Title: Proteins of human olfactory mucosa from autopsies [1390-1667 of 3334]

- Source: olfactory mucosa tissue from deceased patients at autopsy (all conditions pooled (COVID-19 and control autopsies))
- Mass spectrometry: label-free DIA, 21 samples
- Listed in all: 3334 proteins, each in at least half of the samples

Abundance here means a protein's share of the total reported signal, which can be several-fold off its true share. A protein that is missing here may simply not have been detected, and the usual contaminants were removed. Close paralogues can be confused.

symbol,amount (ppm),seen_in
DSP,56,21/21
SLC25A20,56,21/21
PSMD14,56,21/21
IPO7,56,21/21
STT3B,56,21/21
NDRG1,56,21/21
SARS1,56,21/21
MOGS,56,21/21
MYO1B,56,21/21
NUDT3,56,15/21
PTK7,55,21/21
ATP2A3,55,21/21
CLPTM1,55,21/21
GPD1L,55,21/21
STRAP,55,21/21
MGLL,55,21/21
ACADM,55,20/21
MLF1,55,16/21
QNG1,55,21/21
AEBP1,55,21/21
GBP2,54,20/21
CADM1,54,21/21
EIF4G1,54,21/21
EPDR1,54,18/21
TM9SF4,54,21/21
GCLC,54,21/21
MTDH,54,21/21
PRAF2,54,21/21
ALPL,54,21/21
HNRNPH3,54,21/21
PRKAG1,54,21/21
GMPS,54,20/21
NUCB2,54,21/21
OAS3,53,18/21
EIF3K,53,21/21
CMPK1,53,21/21
NAE1,53,21/21
COPS2,53,21/21
CIRBP,53,21/21
OSBP,53,21/21
AGO2,53,21/21
PITPNA,52,21/21
OSTC,52,20/21
SCAMP3,52,21/21
PSMD13,52,21/21
SLC25A13,52,21/21
GNB4,52,19/21
SAR1B,52,21/21
HSD17B11,52,21/21
CSK,52,20/21
SLC1A5,52,21/21
SLK,52,21/21
OAS2,51,21/21
SNX27,51,21/21
NDUFV2,51,18/21
SDC2,51,21/21
ZMPSTE24,51,21/21
GSTK1,51,20/21
PICALM,51,21/21
CHL1,51,21/21
PDCD10,51,21/21
PCCA,51,21/21
MFAP2,51,17/21
PITPNB,51,21/21
TBCB,50,21/21
CLINT1,50,21/21
GNB2,50,21/21
LXN,50,15/21
CYB5B,50,20/21
HSPH1,50,21/21
DNAJC5,50,20/21
SERBP1,50,21/21
RBM25,50,20/21
CAMK2D,50,21/21
ELOB,50,19/21
PSMD4,50,21/21
WFS1,50,21/21
PMM2,50,20/21
MRC2,49,19/21
NAP1L1,49,21/21
EIF5,49,21/21
WDR77,49,21/21
SDHB,49,21/21
CARHSP1,49,18/21
PAICS,49,19/21
PDHB,49,21/21
GCLM,49,20/21
NPNT,49,19/21
TM9SF3,49,21/21
PSMD11,49,21/21
CDS2,49,21/21
NAXE,49,21/21
DNAJB11,49,21/21
UBE2M,49,21/21
RSU1,49,21/21
ETHE1,49,21/21
SSRP1,49,21/21
APPL1,48,20/21
FARP1,48,21/21
YARS1,48,21/21
ITGA7,48,21/21
CCAR1,48,21/21
RBBP4/RBBP7,48,21/21
ACOT1,48,21/21
APOH,48,20/21
NUP205,48,21/21
DCTN1,48,21/21
RNPS1,48,21/21
OXSR1,48,21/21
LARS1,48,21/21
H6PD,48,21/21
TAP1,48,21/21
AP1M1,48,21/21
EMILIN2,48,19/21
DHCR7,48,15/21
AK3,48,21/21
ACOT7,48,21/21
C6,48,20/21
TIPRL,48,21/21
SNRPGP15/SNRPG,47,20/21
ARRB1,47,21/21
HLA-DPB1,47,19/21
ERH,47,21/21
DDX5,47,21/21
UNC93B1,47,21/21
RBP1,47,20/21
CHMP4B,47,19/21
PAWR,47,21/21
QSOX1,47,19/21
NRP1,47,20/21
BPNT1,47,21/21
ITPR1,47,21/21
ACSL3,47,20/21
TNPO1,47,21/21
CPVL,46,19/21
EIF3I,46,21/21
SWAP70,46,21/21
POLR2C,46,20/21
EIF3J,46,20/21
CHMP3,46,18/21
PDIA5,46,21/21
CMBL,46,21/21
TRAM1,46,21/21
SERPINA7,46,21/21
DDI2,46,19/21
STEAP3,46,21/21
EIF5B,46,21/21
SART3,46,21/21
ACBD3,46,21/21
RPS19,46,21/21
LONP1,46,21/21
CPN2,46,18/21
GSDMD,46,20/21
SRSF4,45,21/21
SNRPD1,45,21/21
ADSL,45,21/21
SLC25A12,45,21/21
LRRC47,45,21/21
S100A6,45,12/21
UNC45A,45,21/21
PURB,45,21/21
POLR2E,45,20/21
ATP13A1,45,21/21
RMDN3,45,19/21
PEA15,45,17/21
PGRMC2,45,21/21
SNX12,45,21/21
TMEM160,45,21/21
SEPTIN10,45,21/21
CHCHD3,45,21/21
RCC1,45,21/21
TPP2,45,21/21
GLUL,45,21/21
ACAT2,45,21/21
PSMD7,45,21/21
SRRM2,45,21/21
UTRN,45,21/21
PTPN1,45,20/21
NDUFS2,45,20/21
F12,45,17/21
NIPSNAP3B/NIPSNAP3A,45,20/21
IGLV3-10,45,18/21
DDX39B,45,21/21
PSMD8,45,19/21
MPC2,44,20/21
SNRPA1,44,21/21
TNS3,44,19/21
USP7,44,21/21
EPB42,44,20/21
HEBP1,44,20/21
VASP,44,21/21
CACNA2D1,44,21/21
ALDH18A1,44,21/21
CUL3,44,21/21
ALOX5AP,44,18/21
CYP27A1,44,16/21
UBE2V1,44,21/21
MTCH1,44,21/21
MNDA,44,21/21
ECI1,44,21/21
ALDH1L1,44,19/21
PRPSAP2,43,20/21
PSMC3,43,21/21
RAP1A,43,20/21
PYCARD,43,20/21
NES,43,21/21
LNPEP,43,21/21
STX12,43,20/21
PGAM5,43,20/21
TRAPPC5,43,20/21
LPCAT2,43,20/21
CXCL12,43,14/21
CNPY2,43,21/21
AP3S1,43,20/21
SRP68,43,21/21
VAMP8,43,21/21
IARS2,43,21/21
PFKM,43,21/21
TMED4,43,20/21
VWA5A,42,20/21
ACO1,42,21/21
SRPRA,42,20/21
SPP2,42,18/21
HDGFL3,42,20/21
EMC2,42,21/21
SCAMP2,42,21/21
PDS5B,42,20/21
XPO7,42,21/21
GPC1,42,19/21
CFAP20,42,18/21
HSPA12B,42,21/21
BPGM,42,19/21
IDH3A,42,20/21
ACAD9,42,21/21
PTPN6,42,21/21
UPF1,41,21/21
HACD2,41,21/21
TMA7,41,19/21
NIT1,41,20/21
SUGT1,41,21/21
LIMA1,41,21/21
EEA1,41,21/21
COPE,41,21/21
MRC1,41,21/21
NUP107,41,20/21
TCOF1,41,21/21
PDGFRB,41,21/21
TMX3,41,20/21
SNAP23,41,20/21
ANK1,41,19/21
AP3D1,41,21/21
GIMAP4,41,21/21
LBR,41,17/21
SUCLG2,41,21/21
PCYT2,41,21/21
HEXA,41,20/21
NEXN,40,20/21
EFEMP2,40,20/21
TWF2,40,21/21
AFG3L2,40,21/21
SDC4,40,17/21
PAXX,40,19/21
ATP6V1H,40,20/21
CRABP1,40,20/21
CPB2,40,21/21
RPL37A,40,18/21
SRM,40,21/21
ATAD3B/ATAD3A,40,20/21
ADAR,40,20/21
UFC1,40,19/21
TNS2,40,21/21
GPS1,40,21/21
GSPT1/GSPT2,40,20/21
TMED5,40,21/21
ACOT9,40,21/21
COPS3,40,21/21
TOMM70,40,20/21
IPO5,40,21/21